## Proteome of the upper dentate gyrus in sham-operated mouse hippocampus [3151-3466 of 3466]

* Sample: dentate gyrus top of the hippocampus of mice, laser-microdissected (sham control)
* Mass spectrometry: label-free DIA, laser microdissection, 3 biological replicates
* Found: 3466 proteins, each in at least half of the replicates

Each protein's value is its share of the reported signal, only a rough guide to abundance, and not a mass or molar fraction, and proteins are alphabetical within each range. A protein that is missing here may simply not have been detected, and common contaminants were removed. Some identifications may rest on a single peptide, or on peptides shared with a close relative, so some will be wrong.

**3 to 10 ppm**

| Gene name | Accession | Protein |
| --- | --- | --- |
| Abhd14b | Q8VCR7 | Putative protein-lysine deacylase ABHD14B |
| Abhd6 | Q8R2Y0 | Monoacylglycerol lipase ABHD6 |
| Acsf3 | Q3URE1 | Malonate--CoA ligase ACSF3, mitochondrial |
| Adcyap1r1 | P70205 | Pituitary adenylate cyclase-activating polypeptide type I receptor |
| Adss1 | P28650 | Adenylosuccinate synthetase isozyme 1 |
| Aida | Q8C4Q6 | Axin interactor, dorsalization-associated protein |
| Amdhd2 | Q8JZV7 | N-acetylglucosamine-6-phosphate deacetylase |
| Ankh | Q9JHZ2 | Mineralization regulator ANKH |
| Anpep | P97449 | Aminopeptidase N |
| Apod | P51910 | Apolipoprotein D |
| Arfgef3 | Q3UGY8 | Brefeldin A-inhibited guanine nucleotide-exchange protein 3 |
| Asl | Q91YI0 | Argininosuccinate lyase |
| Aspscr1 | Q8VBT9 | Tether containing UBX domain for GLUT4 |
| Atg2b | Q80XK6 | Autophagy-related protein 2 homolog B |
| Atrx | Q61687 | Transcriptional regulator ATRX |
| Babam2 | Q8K3W0 | BRISC and BRCA1-A complex member 2 |
| Bcar1 | Q61140 | Breast cancer anti-estrogen resistance protein 1 |
| Bloc1s2 | Q9CWG9 | Biogenesis of lysosome-related organelles complex 1 subunit 2 |
| Bmpr2 | O35607 | Bone morphogenetic protein receptor type-2 |
| Cacna1b | O55017 | Voltage-dependent N-type calcium channel subunit alpha-1B |
| Cadps2 | Q8BYR5 | Calcium-dependent secretion activator 2 |
| Camlg | P49070 | Guided entry of tail-anchored proteins factor CAMLG |
| Capn7 | Q9R1S8 | Calpain-7 |
| Cbarp | Q66L44 | Voltage-dependent calcium channel beta subunit-associated regulatory protein |
| Cdc23 | Q8BGZ4 | Cell division cycle protein 23 homolog |
| Cdh9 | P70407 | Cadherin-9 |
| Cfap418 | Q3UJP5 | Cilia- and flagella-associated protein 418 |
| Chga | P26339 | Chromogranin-A |
| Chmp3 | Q9CQ10 | Charged multivesicular body protein 3 |
| Chmp7 | Q8R1T1 | Charged multivesicular body protein 7 |
| Cldn10 | Q9Z0S6 | Claudin-10 |
| Cntn3 | Q07409 | Contactin-3 |
| Coil | Q5SU73 | Coilin |
| Col1a1 | P11087 | Collagen alpha-1(I) chain |
| Commd1 | Q8K4M5 | COMM domain-containing protein 1 |
| Copg1 | Q9QZE5 | Coatomer subunit gamma-1 |
| Coq5 | Q9CXI0 | 2-methoxy-6-polyprenyl-1,4-benzoquinol methylase, mitochondrial |
| Cpeb4/Cpeb3/Cpeb2 | Q7TN98 | Cytoplasmic polyadenylation element-binding protein 4 |
| Cpsf3 | Q9QXK7 | Cleavage and polyadenylation specificity factor subunit 3 |
| Ctr9 | Q62018 | RNA polymerase-associated protein CTR9 homolog |
| Cyb5a | P56395 | Cytochrome b5 |
| Dcun1d5 | Q9CXV9 | DCN1-like protein 5 |
| Ddhd2 | Q80Y98 | Triacylglycerol hydrolase DDHD2 |
| Dennd1a | Q8K382 | DENN domain-containing protein 1A |
| Dkk3 | Q9QUN9 | Dickkopf-related protein 3 |
| Dnajc8 | Q6NZB0 | DnaJ homolog subfamily C member 8 |
| Dock7 | Q8R1A4 | Dedicator of cytokinesis protein 7 |
| Dpp7 | Q9ET22 | Dipeptidyl peptidase 2 |
| Eif3m | Q99JX4 | Eukaryotic translation initiation factor 3 subunit M |
| Enpp5 | Q9EQG7 | Ectonucleotide pyrophosphatase/phosphodiesterase family member 5 |
| Epha7 | Q61772 | Ephrin type-A receptor 7 |
| Ephb1 | Q8CBF3 | Ephrin type-B receptor 1 |
| Erich5 | Q8K0S2 | Glutamate-rich protein 5 |
| Esyt2 | Q3TZZ7 | Extended synaptotagmin-2 |
| Ethe1 | Q9DCM0 | Persulfide dioxygenase ETHE1, mitochondrial |
| Exosc6 | Q8BTW3 | Exosome complex component MTR3 |
| Extl2 | Q9ES89 | Exostosin-like 2 |
| Fahd1 | Q8R0F8 | Oxaloacetate tautomerase FAHD1, mitochondrial |
| Fbxw11 | Q5SRY7 | F-box/WD repeat-containing protein 11 |
| Fdxr | Q61578 | NADPH:adrenodoxin oxidoreductase, mitochondrial |
| Fem1al/Fem1c/Fem1aa | Q8C0T1 | Protein fem-1 homolog A-like |
| Fkbp15 | Q6P9Q6 | FK506-binding protein 15 |
| Fmr1 | P35922 | Fragile X messenger ribonucleoprotein 1 |
| Frmpd4 | A2AFR3 | FERM and PDZ domain-containing protein 4 |
| Fsd1l | Q8BYN5 | FSD1-like protein |
| Fuom | Q8R2K1 | Fucose mutarotase |
| Get4 | Q9D1H7 | Golgi to ER traffic protein 4 homolog |
| Glmp | Q9JHJ3 | Glycosylated lysosomal membrane protein |
| Golga2 | Q921M4 | Golgin subfamily A member 2 |
| Grcc10 | O35127 | Protein C10 |
| Gsdme | Q9Z2D3 | Gasdermin-E |
| Hccs | P53702 | Holocytochrome c-type synthase |
| Hecw2 | Q6I6G8 | E3 ubiquitin-protein ligase HECW2 |
| Hmgcl | P38060 | Hydroxymethylglutaryl-CoA lyase, mitochondrial |
| Hpx | Q91X72 | Hemopexin |
| Hsd11b1 | P50172 | 11-beta-hydroxysteroid dehydrogenase 1 |
| Ift22 | Q9DAI2 | Intraflagellar transport protein 22 homolog |
| Ighg2b | P01867 | Immunoglobulin heavy constant gamma 2B |
| Ilk | O55222 | Scaffold protein ILK |
| Impdh1 | P50096 | Inosine-5'-monophosphate dehydrogenase 1 |
| Kcnab1 | P63143 | Voltage-gated potassium channel subunit beta-1 |
| Kcnk1 | O08581 | Potassium channel subfamily K member 1 |
| Kctd10 | Q922M3 | BTB/POZ domain-containing adapter for CUL3-mediated RhoA degradation protein 3 |
| Kif3a | P28741 | Kinesin-like protein KIF3A |
| Lactb | Q9EP89 | Serine beta-lactamase-like protein LACTB, mitochondrial |
| Lama2 | Q60675 | Laminin subunit alpha-2 |
| Lamp1 | P11438 | Lysosome-associated membrane glycoprotein 1 |
| Letmd1 | Q924L1 | LETM1 domain-containing protein 1 |
| Lrfn2 | Q80TG9 | Leucine-rich repeat and fibronectin type-III domain-containing protein 2 |
| Lrfn3 | Q8BLY3 | Leucine-rich repeat and fibronectin type-III domain-containing protein 3 |
| Lrsam1 | Q80ZI6 | E3 ubiquitin-protein ligase LRSAM1 |
| Lsm12 | Q9D0R8 | Protein LSM12 |
| Lysmd1 | Q9D0E3 | LysM and putative peptidoglycan-binding domain-containing protein 1 |
| M6pr | P24668 | Cation-dependent mannose-6-phosphate receptor |
| Map3k5 | O35099 | Mitogen-activated protein kinase kinase kinase 5 |
| Mapk10 | Q61831 | Mitogen-activated protein kinase 10 |
| Matk | P41242 | Megakaryocyte-associated tyrosine-protein kinase |
| Mb21d2 | Q8C525 | Nucleotidyltransferase MB21D2 |
| Meak7 | Q8K0P3 | MTOR-associated protein MEAK7 |
| Mfap1a/Mfap1b | C0HKD8 | Microfibrillar-associated protein 1A |
| Mindy2 | Q6PDI6 | Ubiquitin carboxyl-terminal hydrolase MINDY-2 |
| Mmp17 | Q9R0S3 | Matrix metalloproteinase-17 |
| Mrpl1 | Q99N96 | Large ribosomal subunit protein uL1m |
| Mrpl14 | Q9D1I6 | Large ribosomal subunit protein uL14m |
| Mrpl22 | Q8BU88 | Large ribosomal subunit protein uL22m |
| Mrpl39 | Q9JKF7 | Large ribosomal subunit protein mL39 |
| Mrps2 | Q924T2 | Small ribosomal subunit protein uS2m |
| Mrps22 | Q9CXW2 | Small ribosomal subunit protein mS22 |
| Mtfr1l | Q9CWE0 | Mitochondrial fission regulator 1-like |
| Mydgf | Q9CPT4 | Myeloid-derived growth factor |
| Naa30 | Q8CES0 | N-alpha-acetyltransferase 30 |
| Nipsnap3b | Q9CQE1 | Protein NipSnap homolog 3B |
| Nme3 | Q9WV85 | Nucleoside diphosphate kinase 3 |
| Nme7 | Q9QXL8 | Nucleoside diphosphate kinase homolog 7 |
| Nup98 | Q6PFD9 | Nuclear pore complex protein Nup98-Nup96 |
| Orai2 | Q8BH10 | Protein orai-2 |
| P2ry12 | Q9CPV9 | P2Y purinoceptor 12 |
| Pak5 | Q8C015 | Serine/threonine-protein kinase PAK 5 |
| Pank2 | Q7M753 | Pantothenate kinase 2, mitochondrial |
| Parva | Q9EPC1 | Alpha-parvin |
| Pcdh8 | Q7TSK3 | Protocadherin-8 |
| Pdcd4 | Q61823 | Programmed cell death protein 4 |
| Pdlim4 | P70271 | PDZ and LIM domain protein 4 |
| Pitrm1 | Q8K411 | Presequence protease, mitochondrial |
| Pkp1 | P97350 | Plakophilin-1 |
| Pld2 | P97813 | Phospholipase D2 |
| Pomgnt2 | Q8BW41 | Protein O-linked-mannose beta-1,4-N-acetylglucosaminyltransferase 2 |
| Ppip5k1 | A2ARP1 | Inositol hexakisphosphate and diphosphoinositol-pentakisphosphate kinase 1 |
| Ppp1r3f | Q9JIG4 | Protein phosphatase 1 regulatory subunit 3F |
| Ppp2r5c | Q60996 | Serine/threonine-protein phosphatase 2A 56 kDa regulatory subunit gamma isoform |
| Prkab2 | Q6PAM0 | 5'-AMP-activated protein kinase subunit beta-2 |
| Prkaca | P05132 | cAMP-dependent protein kinase catalytic subunit alpha |
| Prox1 | P48437 | Prospero homeobox protein 1 |
| Prp4k | Q61136 | Serine/threonine-protein kinase PRP4 homolog |
| Prrt3 | Q6PE13 | Proline-rich transmembrane protein 3 |
| Ptprn | Q60673 | Receptor-type tyrosine-protein phosphatase-like N |
| Pycr2 | Q922Q4 | Pyrroline-5-carboxylate reductase 2 |
| Q8C3W1 | Q8C3W1 | Uncharacterized protein C1orf198 homolog |
| Rab8b | P61028 | Ras-related protein Rab-8B |
| Ranbp10 | Q6VN19 | Ran-binding protein 10 |
| Reps2 | Q80XA6 | RalBP1-associated Eps domain-containing protein 2 |
| Rgs10 | Q9CQE5 | Regulator of G-protein signaling 10 |
| Rgs12 | Q8CGE9 | Regulator of G-protein signaling 12 |
| Rgs7bp | Q8BQP9 | Regulator of G-protein signaling 7-binding protein |
| Rnf126 | Q91YL2 | E3 ubiquitin-protein ligase RNF126 |
| Rnf31 | Q924T7 | E3 ubiquitin-protein ligase RNF31 |
| Rpap3 | Q9D706 | RNA polymerase II-associated protein 3 |
| Rps6ka4 | Q9Z2B9 | Ribosomal protein S6 kinase alpha-4 |
| Rrp1 | P56183 | Ribosomal RNA processing protein 1 homolog A |
| Sacs | Q9JLC8 | Sacsin |
| Safb2 | Q80YR5 | Scaffold attachment factor B2 |
| Sars2 | Q9JJL8 | Serine--tRNA ligase, mitochondrial |
| Sbds | P70122 | Ribosome maturation protein SBDS |
| Scamp4 | Q9JKV5 | Secretory carrier-associated membrane protein 4 |
| Scn8a | Q9WTU3 | Sodium channel protein type 8 subunit alpha |
| Scyl1 | Q9EQC5 | N-terminal kinase-like protein |
| Sdc4 | O35988 | Syndecan-4 |
| Sec16a | E9QAT4 | Protein transport protein Sec16A |
| Sema4d | O09126 | Semaphorin-4D |
| Sestd1 | Q80UK0 | SEC14 domain and spectrin repeat-containing protein 1 |
| Sfr1 | Q8BP27 | Swi5-dependent recombination DNA repair protein 1 homolog |
| Shc3 | Q61120 | SHC-transforming protein 3 |
| Slc30a1 | Q60738 | Proton-coupled zinc antiporter SLC30A1 |
| Smarca4 | Q3TKT4 | SWI/SNF-related matrix-associated actin-dependent regulator of chromatin subfamily A member 4 |
| Smc3 | Q9CW03 | Structural maintenance of chromosomes protein 3 |
| Smcr8 | Q3UMB5 | Guanine nucleotide exchange protein SMCR8 |
| Smpd1 | Q04519 | Sphingomyelin phosphodiesterase |
| Smpd2 | O70572 | Sphingomyelin phosphodiesterase 2 |
| Smu1 | Q3UKJ7 | WD40 repeat-containing protein SMU1 |
| Sntb1 | Q99L88 | Beta-1-syntrophin |
| Snx5 | Q9D8U8 | Sorting nexin-5 |
| Sorcs3 | Q8VI51 | VPS10 domain-containing receptor SorCS3 |
| Speg | Q62407 | Striated muscle-specific serine/threonine-protein kinase |
| Sphk2 | Q9JIA7 | Sphingosine kinase 2 |
| Sqstm1 | Q64337 | Sequestosome-1 |
| Ssu72 | Q9CY97 | RNA polymerase II subunit A C-terminal domain phosphatase SSU72 |
| Stk38l | Q7TSE6 | Serine/threonine-protein kinase 38-like |
| Tab1 | Q8CF89 | TGF-beta-activated kinase 1 and MAP3K7-binding protein 1 |
| Tars3 | Q8BLY2 | Threonine--tRNA ligase 2, cytoplasmic |
| Tbc1d10a | P58802 | TBC1 domain family member 10A |
| Tcf4 | Q60722 | Transcription factor 4 |
| Tenm1 | Q9WTS4 | Teneurin-1 |
| Tex2 | Q6ZPJ0 | Testis-expressed protein 2 |
| Tex264 | E9Q137 | Testis-expressed protein 264 homolog |
| Tgm2 | P21981 | Protein-glutamine gamma-glutamyltransferase 2 |
| Tiprl | Q8BH58 | TIP41-like protein |
| Tmem143 | Q8VD26 | Transmembrane protein 143 |
| Tmem178a | Q9CZ16 | Transmembrane protein 178A |
| Tmsb4x | P20065 | Thymosin beta-4 |
| Tmx1 | Q8VBT0 | Thioredoxin-related transmembrane protein 1 |
| Tomm22 | Q9CPQ3 | Mitochondrial import receptor subunit TOM22 homolog |
| Tp53bp1 | P70399 | TP53-binding protein 1 |
| Traf3 | Q60803 | TNF receptor-associated factor 3 |
| Trappc2l | Q9JME7 | Trafficking protein particle complex subunit 2-like protein |
| Trir | Q9D735 | Telomerase RNA component interacting RNase |
| Tspan2 | Q922J6 | Tetraspanin-2 |
| Ube2r2 | Q6ZWZ2 | Ubiquitin-conjugating enzyme E2 R2 |
| Ube2v2 | Q9D2M8 | Ubiquitin-conjugating enzyme E2 variant 2 |
| Ube4a | E9Q735 | Ubiquitin conjugation factor E4 A |
| Uchl3 | Q9JKB1 | Ubiquitin carboxyl-terminal hydrolase isozyme L3 |
| Ufc1 | Q9CR09 | Ubiquitin-fold modifier-conjugating enzyme 1 |
| Unc5c | O08747 | Netrin receptor UNC5C |
| Uprt | B1AVZ0 | Uracil phosphoribosyltransferase homolog |
| Usp19 | Q3UJD6 | Ubiquitin carboxyl-terminal hydrolase 19 |
| Usp24 | B1AY13 | Ubiquitin carboxyl-terminal hydrolase 24 |
| Vma12 | Q5SYH2 | Vacuolar ATPase assembly protein VMA12 |
| Washc4 | Q3UMB9 | WASH complex subunit 4 |
| Wdr20 | Q9D5R2 | WD repeat-containing protein 20 |
| Wdr33 | Q8K4P0 | pre-mRNA 3' end processing protein WDR33 |
| Wnk1 | P83741 | Serine/threonine-protein kinase WNK1 |
| Wtap | Q9ER69 | Pre-mRNA-splicing regulator WTAP |
| Xrn1 | P97789 | 5'-3' exoribonuclease 1 |
| Ybx1 | P62960 | Y-box-binding protein 1 |
| Zfyve1 | Q810J8 | Zinc finger FYVE domain-containing protein 1 |
| Zmpste24 | Q80W54 | CAAX prenyl protease 1 homolog |

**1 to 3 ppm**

| Gene name | Accession | Name |
| --- | --- | --- |
| Ago2 | Q8CJG0 | Protein argonaute-2 |
| Agps | Q8C0I1 | Alkyldihydroxyacetonephosphate synthase, peroxisomal |
| Ano3/Ano4 | A2AHL1 | Anoctamin-3 |
| Btf3 | Q64152 | Transcription factor BTF3 |
| Ccdc136 | Q3TVA9 | Coiled-coil domain-containing protein 136 |
| Ccdc88a | Q5SNZ0 | Girdin |
| Cfh | P06909 | Complement factor H |
| Cnot11 | Q9CWN7 | CCR4-NOT transcription complex subunit 11 |
| Crppa | Q5RJG7 | D-ribitol-5-phosphate cytidylyltransferase |
| Csmd1 | Q923L3 | CUB and sushi domain-containing protein 1 |
| Cul4a | Q3TCH7 | Cullin-4A |
| Dars2 | Q8BIP0 | Aspartate--tRNA ligase, mitochondrial |
| Ddhd1 | Q80YA3 | Phospholipase DDHD1 |
| Ddx3y | Q62095 | ATP-dependent RNA helicase DDX3Y |
| Dst | Q91ZU6 | Dystonin |
| Eefsec | Q9JHW4 | Selenocysteine-specific elongation factor |
| Ehd4 | Q9EQP2 | EH domain-containing protein 4 |
| Eif2a | Q8BJW6 | Eukaryotic translation initiation factor 2A |
| Enpp6 | Q8BGN3 | Glycerophosphocholine cholinephosphodiesterase ENPP6 |
| Exd2 | Q8VEG4 | Exonuclease 3'-5' domain-containing protein 2 |
| Faim2 | Q8K097 | Protein lifeguard 2 |
| Fgfr1op2 | Q9CRA9 | FGFR1 oncogene partner 2 homolog |
| Flii | Q9JJ28 | Protein flightless-1 homolog |
| Gga3 | Q8BMI3 | ADP-ribosylation factor-binding protein GGA3 |
| H2-D1/H2-Q7/H2-Q8/… | P01899 | H-2 class I histocompatibility antigen, D-B alpha chain |
| Hdac11 | Q91WA3 | Histone deacetylase 11 |
| Hdac4 | Q6NZM9 | Histone deacetylase 4 |
| Iap | P03975 | IgE-binding protein |
| Igsf3 | Q6ZQA6 | Immunoglobulin superfamily member 3 |
| Insr | P15208 | Insulin receptor |
| Itm2c | Q91VK4 | Integral membrane protein 2C |
| Kcnj6 | P48542 | G protein-activated inward rectifier potassium channel 2 |
| Kirrel3 | Q8BR86 | Kin of IRRE-like protein 3 |
| Klhl26 | Q8BGY4 | Kelch-like protein 26 |
| Lingo3 | Q6GQU6 | Leucine-rich repeat and immunoglobulin-like domain-containing nogo receptor-interacting protein 3 |
| Mlst8 | Q9DCJ1 | Target of rapamycin complex subunit LST8 |
| Mocs3 | A2BDX3 | Adenylyltransferase and sulfurtransferase MOCS3 |
| Mpp1 | P70290 | 55 kDa erythrocyte membrane protein |
| Mprip | P97434 | Myosin phosphatase Rho-interacting protein |
| Mrpl44 | Q9CY73 | Large ribosomal subunit protein mL44 |
| Mtr | A6H5Y3 | Methionine synthase |
| Ndufaf4 | Q9D1H6 | NADH dehydrogenase [ubiquinone] 1 alpha subcomplex assembly factor 4 |
| Nhlrc2 | Q8BZW8 | NHL repeat-containing protein 2 |
| Nlrx1 | Q3TL44 | NLR family member X1 |
| Nol9 | Q3TZX8 | Polynucleotide 5'-hydroxyl-kinase NOL9 |
| Nos1ap | Q9D3A8 | Carboxyl-terminal PDZ ligand of neuronal nitric oxide synthase protein |
| Ntng1 | Q8R4G0 | Netrin-G1 |
| Nup188 | Q6ZQH8 | Nucleoporin NUP188 |
| Odr4 | Q4PJX1 | Protein odr-4 homolog |
| Pcyt1a | P49586 | Choline-phosphate cytidylyltransferase A |
| Pdzd8 | B9EJ80 | PDZ domain-containing protein 8 |
| Pex14 | Q9R0A0 | Peroxisomal membrane protein PEX14 |
| Phospho1 | Q8R2H9 | Phosphoethanolamine/phosphocholine phosphatase |
| Ppp1r3g | Q9CW07 | Protein phosphatase 1 regulatory subunit 3G |
| Ppp6r1 | Q7TSI3 | Serine/threonine-protein phosphatase 6 regulatory subunit 1 |
| Prkaa2 | Q8BRK8 | 5'-AMP-activated protein kinase catalytic subunit alpha-2 |
| Prrc2c | Q3TLH4 | Protein PRRC2C |
| Psmd14 | O35593 | 26S proteasome non-ATPase regulatory subunit 14 |
| Ptbp1 | P17225 | Polypyrimidine tract-binding protein 1 |
| Ptp4a1 | Q63739 | Protein tyrosine phosphatase type IVA 1 |
| Ptprg | Q05909 | Receptor-type tyrosine-protein phosphatase gamma |
| Rab27a | Q9ERI2 | Ras-related protein Rab-27A |
| Rabgap1l | A6H6A9 | Rab GTPase-activating protein 1-like |
| Raver1 | Q9CW46 | Ribonucleoprotein PTB-binding 1 |
| Rcn2 | Q8BP92 | Reticulocalbin-2 |
| Seh1l | Q8R2U0 | Nucleoporin SEH1 |
| Slc14a1 | Q8VHL0 | Urea transporter 1 |
| Srxn1 | Q9D975 | Sulfiredoxin-1 |
| Stard7 | Q8R1R3 | StAR-related lipid transfer protein 7, mitochondrial |
| Strn3 | Q9ERG2 | Striatin-3 |
| Stxbp3 | Q60770 | Syntaxin-binding protein 3 |
| Tacc2 | Q9JJG0 | Transforming acidic coiled-coil-containing protein 2 |
| Tbc1d15 | Q9CXF4 | TBC1 domain family member 15 |
| Tmem70 | Q921N7 | Transmembrane protein 70, mitochondrial |
| Tmx4 | Q8C0L0 | Thioredoxin-related transmembrane protein 4 |
| Ubash3b | Q8BGG7 | Ubiquitin-associated and SH3 domain-containing protein B |
| Ube4b | Q9ES00 | Ubiquitin conjugation factor E4 B |
| Vps26c | O35075 | Vacuolar protein sorting-associated protein 26C |
| Wrnip1 | Q91XU0 | ATPase WRNIP1 |
| Wwox | Q91WL8 | WW domain-containing oxidoreductase |
| Zc3h15 | Q3TIV5 | Zinc finger CCCH domain-containing protein 15 |
| Zfand6 | Q9DCH6 | AN1-type zinc finger protein 6 |

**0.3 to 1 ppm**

| Gene | Accession | Description |
| --- | --- | --- |
| Cplx2 | P84086 | Complexin-2 |
| Cutc | Q9D8X1 | Copper homeostasis protein cutC homolog |
| Osbpl9 | A2A8Z1 | Oxysterol-binding protein-related protein 9 |
| Plekhg5 | Q66T02 | Pleckstrin homology domain-containing family G member 5 |
| Plxnd1 | Q3UH93 | Plexin-D1 |
| Ralbp1 | Q62172 | RalA-binding protein 1 |

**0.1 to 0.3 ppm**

| Gene | Protein id | Description |
| --- | --- | --- |
| Cntnap4 | Q99P47 | Contactin-associated protein-like 4 |
| Elac2 | Q80Y81 | Zinc phosphodiesterase ELAC protein 2 |
| Gmpr | Q9DCZ1 | GMP reductase 1 |

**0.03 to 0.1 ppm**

| Gene name | Protein id | Protein |
| --- | --- | --- |
| Dcakd | Q8BHC4 | Dephospho-CoA kinase domain-containing protein |
| Ik | Q9Z1M8 | Protein Red |
| Pfdn6 | Q03958 | Prefoldin subunit 6 |
| Rfx3 | P48381 | Transcription factor RFX3 |

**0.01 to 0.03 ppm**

| Gene | Accession | Description |
| --- | --- | --- |
| Rps6kb1 | Q8BSK8 | Ribosomal protein S6 kinase beta-1 |
| Scoc | Q78YZ6 | Short coiled-coil protein |
| Vps8 | Q0P5W1 | Vacuolar protein sorting-associated protein 8 homolog |

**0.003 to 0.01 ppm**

| Gene | Protein id | Name |
| --- | --- | --- |
| Czib | Q8BHG2 | CXXC motif containing zinc binding protein |
| D3Ertd751e | Q8BGN2 | UPF0462 protein C4orf33 homolog |
| Esyt1 | Q3U7R1 | Extended synaptotagmin-1 |